== Proteins co-purifying with GFP-tagged FRUITFULL from Arabidopsis thaliana pistil nuclei ==

FRUITFULL (FUL, also called AGL8) is a MADS-box transcription factor that is needed for normal fruit (silique) valve development, and it acts in complexes with other MADS-box proteins. A FUL-GFP fusion expressed from the FUL promoter in the ful-1 mutant was used as bait. Nuclei were isolated from stage 12 to 16 pistils, which span the period around fertilisation into early fruit growth, and the fusion was immunoprecipitated with anti-GFP beads. The same pull-down from plants without the tagged protein served as the control.

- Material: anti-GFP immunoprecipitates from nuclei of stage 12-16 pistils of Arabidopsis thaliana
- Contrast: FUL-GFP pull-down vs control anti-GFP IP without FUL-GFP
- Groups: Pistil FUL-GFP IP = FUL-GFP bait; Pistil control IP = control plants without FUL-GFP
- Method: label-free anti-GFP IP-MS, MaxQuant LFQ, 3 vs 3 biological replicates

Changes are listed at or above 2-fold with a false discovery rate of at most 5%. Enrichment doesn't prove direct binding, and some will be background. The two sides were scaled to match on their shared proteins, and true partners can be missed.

Of 95 proteins tested, 80 were enriched.

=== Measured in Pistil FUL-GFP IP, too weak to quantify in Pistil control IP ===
gene	name	replicates_detected
RPL9B	Large ribosomal subunit protein uL6z/uL6y	3/3
AGL8	Agamous-like MADS-box protein AGL8	3/3
At1g52740/H2AV/At2g38810/…	Probable histone H2A variant 3	3/3
RPL10AB	Large ribosomal subunit protein uL1y	3/3
RPL18C	Large ribosomal subunit protein eL18x	3/3
RPL15A/RPL15B	Large ribosomal subunit protein eL15z	3/3
RPL5A/RPL5B	Large ribosomal subunit protein uL18z	3/3
TUBB2/TUBB3	Tubulin beta-2 chain	3/3
At3g20670	Probable histone H2A.2	3/3
RPS9B/RPS9C	Small ribosomal subunit protein uS4z	3/3
RPS3B	Small ribosomal subunit protein uS3y	3/3
TUBA2/TUBA6/TUBA4/…	Tubulin alpha-2 chain	3/3
RPL7C	Large ribosomal subunit protein uL30x	3/3
RPL10C/RPL10A/RPL10B	Large ribosomal subunit protein uL16x	3/3
CAM1/CAM4/CAM2/…	Calmodulin-1	3/3
RPL27AC/RPL27AB	Large ribosomal subunit protein uL15x	3/3
NOP5-2	Probable nucleolar protein 5-2	3/3
RPS4B/RPS4D/RPS4A	Small ribosomal subunit protein eS4y	3/3
BAG7	BAG family molecular chaperone regulator 7	3/3
RPL13AB/RPL13AC	Large ribosomal subunit protein uL13y	3/3
A1/A3/A4/…	Elongation factor 1-alpha 1	3/3
APF2	Aspartyl protease family protein 2	3/3
RPL18AB/RPL18AD	Large ribosomal subunit protein eL20y	3/3
RPS11A	Small ribosomal subunit protein uS17z	3/3
NOP56	Nucleolar protein 56	3/3
RPL34A/RPL34B	Large ribosomal subunit protein eL34z	3/3
RPL8A	Large ribosomal subunit protein uL2z	3/3
RPS7A	Small ribosomal subunit protein eS7z	3/3
SBT1.6	Subtilisin-like protease SBT1.6	3/3
LHCB1.3/LHCB1.1/LHCB1.2/…	Chlorophyll a-b binding protein 1, chloroplastic	3/3
RPL7B	Large ribosomal subunit protein uL30y	3/3
DRP1A	Phragmoplastin DRP1A	3/3
PDS5A	Sister chromatid cohesion protein PDS5 homolog A	3/3
DRP2A	Dynamin-2A	3/3
CHR17	ISWI chromatin-remodeling complex ATPase CHR17	3/3
RPS13B	Small ribosomal subunit protein uS15y	3/3
RPL30C/RPL30A	Large ribosomal subunit protein eL30x	3/3
At1g50920	Nucleolar GTP-binding protein 1	3/3
RPS18A	Small ribosomal subunit protein uS13z/uS13y/uS13x	3/3
RPS5B/RPS5A	Small ribosomal subunit protein uS7y	3/3
RPL17A/RPL17B	Large ribosomal subunit protein uL22z	3/3
RPS27AB/RPS27AC/RPS27AA/…	Ubiquitin-ribosomal protein eS31y fusion protein	3/3
RPS26C/RPS26B/RPS26A	Small ribosomal subunit protein eS26x	3/3
RPS15A	Small ribosomal subunit protein uS19u	3/3
RPS2C/RPS2A/RPS2B	Small ribosomal subunit protein uS5x	3/3
At3g06530	Uncharacterized protein At3g06530	3/3
RPL26A	Large ribosomal subunit protein uL24z	3/3
RPL21A/RPL21E	Large ribosomal subunit protein eL21z/eL21y	3/3
RPL10AA	Large ribosomal subunit protein uL1z	3/3
RPL22C	Large ribosomal subunit protein eL22y	3/3
At3g20820	Leucine-rich repeat (LRR) family protein	3/3
FKBP53	Peptidyl-prolyl cis-trans isomerase FKBP53	3/3
HSP70-1/HSP70-2/HSP70-4/…	Heat shock 70 kDa protein 1	3/3
PRP8A/PRP8B	Pre-mRNA-processing-splicing factor 8A	3/3
RPS3AB	Small ribosomal subunit protein eS1y	3/3
APUM24	Pumilio homolog 24	3/3
RRP5	rRNA biogenesis protein RRP5	3/3
PME3	Pectinesterase/pectinesterase inhibitor 3	3/3
TUBB7	Tubulin beta-7 chain	3/3
RPL24B/RPL24A	Large ribosomal subunit protein eL24y	3/3
SMD3B/At1g20600/SMD3A	Small nuclear ribonucleoprotein SmD3b	3/3
RH7	DEAD-box ATP-dependent RNA helicase 7	3/3
MPT3	Mitochondrial phosphate carrier protein 3, mitochondrial	3/3
RPS19A/RPS19C/RPS19B	Small ribosomal subunit protein eS19z	3/3
RPL35AC/RPL35AD/RPL35AA/…	Large ribosomal subunit protein eL33y	3/3
PDS5C	Sister chromatid cohesion protein PDS5 homolog C	3/3
EXPA6	Expansin-A6	3/3
AGP31	Non-classical arabinogalactan protein 31	3/3
RPS24B	Small ribosomal subunit protein eS24y	3/3
RPS11C/RPS11B	Small ribosomal subunit protein uS17x	3/3
At5g14170	SWI/SNF complex component SNF12 homolog	3/3
LHCB5	Chlorophyll a-b binding protein CP26, chloroplastic	3/3
RPS3AA	Small ribosomal subunit protein eS1z	3/3
FGT1	Protein FORGETTER 1	3/3
SEP1	Developmental protein SEPALLATA 1	3/3
RPS6B	Small ribosomal subunit protein eS6y	3/3
HSBP	Heat shock factor-binding protein	3/3
DIM	Delta(24)-sterol reductase	3/3
RPL13B/RPL13D	Large ribosomal subunit protein eL13z	3/3
ECR	Very-long-chain enoyl-CoA reductase	3/3

AGL8/FUL and the MADS-box protein SEPALLATA 1 are both found only with the bait, which fits the known formation of MADS-box protein complexes. The cohesin regulator PDS5A and the spliceosome core protein PRP8A also co-purify. The many ribosomal proteins, histones and tubulins are common background in nuclear immunoprecipitations and should not be read as specific FUL partners without further evidence.